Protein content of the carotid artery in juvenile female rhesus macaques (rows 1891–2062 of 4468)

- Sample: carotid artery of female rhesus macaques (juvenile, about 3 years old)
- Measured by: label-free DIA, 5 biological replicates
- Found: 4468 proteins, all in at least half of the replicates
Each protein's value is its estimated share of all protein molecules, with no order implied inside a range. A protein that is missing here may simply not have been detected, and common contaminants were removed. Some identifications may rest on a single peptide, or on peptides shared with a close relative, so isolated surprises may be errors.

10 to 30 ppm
- A0A0H4LVG0 Immunglobulin light chain variable region
- A0A1D5Q0R1
- A0A1D5Q4D0
- A0A1D5Q4K9
- A0A1D5QB80
- A0A1D5QG28
- A0A1D5QGA4
- A0A1D5QHI0
- A0A1D5QKD5
- A0A1D5QR02
- A0A1D5QTZ3
- A0A1D5QWL9
- A0A1D5QYU1 Selenoprotein P N-terminal domain-containing protein
- A0A1D5R2C0
- A0A1D5R6T2
- A0A1D5RAI3
- A0A1D5RD58
- A0A1D5RDB8
- A0A1D5RFA2
- A0A1D5RH88
- A0A1D5RK71
- AARS1 Alanine--tRNA ligase
- ABCE1 ATP-binding cassette sub-family E member 1
- ACSS1 Acetyl-coenzyme A synthetase
- ADISSP Adipose-secreted signaling protein
- ADSL Adenylosuccinate lyase
- ALDH1L1 10-formyltetrahydrofolate dehydrogenase
- APEX1 DNA repair nuclease/redox regulator APEX1
- ARHGAP17 Rho GTPase-activating protein 17
- ARL6IP6 ADP-ribosylation factor-like protein 6-interacting protein 6
- ATP6V0A1 V-type proton ATPase subunit a
- BCKDHB 3-methyl-2-oxobutanoate dehydrogenase (2-methylpropanoyl-transferring)
- CA3 Carbonic anhydrase
- CAND2 Cullin-associated NEDD8-dissociated protein 2 isoform 1
- CAPS Calcyphosin
- CARS2 Probable cysteine--tRNA ligase, mitochondrial
- CC2D1B Coiled-coil and C2 domain-containing protein 1B
- CD151 Tetraspanin
- COL5A1 Collagen type V alpha 1 chain
- COPS7A COP9 signalosome complex subunit 7a
- COQ3 Ubiquinone biosynthesis O-methyltransferase, mitochondrial
- COQ8A Atypical kinase COQ8A, mitochondrial
- CSNK2B Casein kinase II subunit beta
- DPP3 Dipeptidyl peptidase 3
- ECM1 Extracellular matrix protein 1
- EGK_00864 Hyaluronan/mRNA-binding protein domain-containing protein
- EGK_00927 Collagen alpha-1(XXIV) chain
- EGK_02507 Parotid secretory protein
- EGK_04130 Thioredoxin reductase 1, cytoplasmic
- EGK_04526 PDZ GRASP-type domain-containing protein
- EGK_07904 Osteomodulin
- EGK_07982 Phosphatidylinositol transfer protein alpha isoform
- EGK_09554 EMILIN-2
- EGK_13993 Immediate early response 3-interacting protein 1
- EGK_14326 Retinoic acid receptor responder protein 2
- EGK_14775 (3R)-3-hydroxyacyl-CoA dehydrogenase
- EGK_18912 DNA-dependent protein kinase catalytic subunit
- EGK_20242 Hydroxyacyl-CoA dehydrogenase trifunctional multienzyme complex subunit beta
- EPB41 Protein 4.1
- EPB41L3 Band 4.1-like protein 3
- EPS15 Epidermal growth factor receptor pathway substrate 15
- F12 Coagulation factor XII
- F6PU89
- F6R5H2
- F6S2N2
- F6SI36
- F6T360
- F6TKU8
- F6UFR3
- F6W1J6
- F6W1Y8
- F6W422
- F6W6B2 Ig-like domain-containing protein
- F6WCP0
- F7DWN8 Isochorismatase domain containing 2
- F7ESV5
- F7FG46 Thioredoxin domain-containing protein 12
- F7GJF0
- F7GUM4
- F7GYA0
- FGF2 Fibroblast growth factor
- FKBP10 peptidylprolyl isomerase
- FKBP4 peptidylprolyl isomerase
- FKBP5 peptidylprolyl isomerase
- FUBP3 Far upstream element-binding protein 3
- G7N397
- GET3 Guided entry of tail-anchored proteins factor 3, ATPase
- GLRX5 Glutaredoxin-related protein 5, mitochondrial
- GMFB Glia maturation factor
- GNAI1 Guanine nucleotide-binding protein G(i) subunit alpha-1
- GPC1 Glypican-1
- GPRC5B G protein-coupled receptor class C group 5 member B
- GPS1 COP9 signalosome complex subunit 1
- GULP1 PTB domain-containing engulfment adapter protein 1
- H1-1 H1.1 linker histone, cluster member
- H9FN79
- H9FRU4
- H9FU37
- H9H2S9 Ig-like domain-containing protein
- HDGFL3 HDGF like 3
- HK2 Hexokinase-2
- HOOK3 Protein Hook homolog 3
- HSPA1A Heat shock 70 kDa protein 1A/1B
- HSPH1 Heat shock protein 105 kDa
- HTRA2 Serine protease HTRA2, mitochondrial
- IGSF8 Immunoglobulin superfamily member 8
- ITLN1 Intelectin 1
- ITSN2 Intersectin 2
- IVD Isovaleryl-CoA dehydrogenase, mitochondrial
- KCNMA1 Calcium-activated potassium channel subunit alpha-1
- KHDRBS1 KH domain-containing, RNA-binding, signal transduction-associated protein 1
- KIF13A Kinesin family member 13A
- KPNA3 Importin subunit alpha
- KTN1 Kinectin isoform a
- LAMTOR3 Ragulator complex protein LAMTOR3
- LOC114675390 Inhibitory synaptic factor family member 2B
- LOC706480 Nucleosome assembly protein 1-like 1
- LRRC57 Leucine-rich repeat-containing protein 57
- LSM7 U6 snRNA-associated Sm-like protein LSm7
- MARS1 Methionine--tRNA ligase, cytoplasmic
- MYEF2 Myelin expression factor 2
- NAAA N-acylethanolamine-hydrolyzing acid amidase
- NCK2 Cytoplasmic protein
- NDUFA5 NADH dehydrogenase [ubiquinone] 1 alpha subcomplex subunit 5
- NOP2 Nucleolar protein 1
- NOP58 Nucleolar protein 58
- NPLOC4 Nuclear protein localization protein 4 homolog
- NXN Nucleoredoxin
- PACSIN3 Protein kinase C and casein kinase substrate in neurons 3
- PALS2 MAGUK p55 subfamily member 6
- PARP1 Poly [ADP-ribose] polymerase
- PBXIP1 Pre-B-cell leukemia transcription factor-interacting protein 1
- PC Pyruvate carboxylase
- PCYT2 ethanolamine-phosphate cytidylyltransferase
- PEX10 Peroxisome biogenesis factor 10
- PFDN2 Prefoldin subunit 2
- PFKL ATP-dependent 6-phosphofructokinase
- PML Protein PML
- POLQ DNA polymerase theta
- PPCS Phosphopantothenate--cysteine ligase
- PRKAG2 Protein kinase AMP-activated non-catalytic subunit gamma 2
- PSMC6 26S proteasome regulatory subunit 10B
- PSMD11 26S proteasome non-ATPase regulatory subunit 11
- RAB23 Ras-related protein Rab-23
- RBM8A RNA-binding protein 8A
- RECQL ATP-dependent DNA helicase
- RMDN1 Regulator of microtubule dynamics protein 1
- RNPEP Aminopeptidase B
- SARNP SAP domain-containing ribonucleoprotein
- SART3 Spliceosome associated factor 3, U4/U6 recycling protein
- SCO1 Protein SCO1 homolog, mitochondrial
- SEC61B Protein transport protein Sec61 subunit beta
- SELENOH Selenoprotein H
- SF3A3 Splicing factor 3A subunit 3
- SLC12A4 Solute carrier family 12 member 4
- SLC25A13 Electrogenic aspartate/glutamate antiporter SLC25A13, mitochondrial
- SNCA Alpha-synuclein
- SSRP1 FACT complex subunit SSRP1
- STK24 Serine/threonine-protein kinase 24
- TMOD3 Tropomodulin-3
- TSFM Elongation factor Ts, mitochondrial
- TSN Translin
- UBA6 Ubiquitin-like modifier-activating enzyme 6
- UBE2D3 E2 ubiquitin-conjugating enzyme
- USE1 Vesicle transport protein USE1
- VPS25 Vacuolar protein-sorting-associated protein 25
- VPS28 Vacuolar protein sorting-associated protein 28 homolog
- WASH1 WAS protein family homolog 1
- WFS1 Wolframin
- WISP2 CCN family member 5
- WWC3 WWC family member 3
- YBX3 Y-box binding protein 3